Os12g0520200 – Phenylalanine ammonia-lyase, Oryza sativa

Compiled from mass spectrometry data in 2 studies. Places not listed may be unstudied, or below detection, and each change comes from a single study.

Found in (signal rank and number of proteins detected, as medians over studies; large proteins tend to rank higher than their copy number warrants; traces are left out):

  seedling — #290 of 4200 (1 study)
  shoot — #2500 of 4300 (1 study)
  shoot (Oryza sativa with Rhizoctonia solani) — #2700 of 4300 (1 study)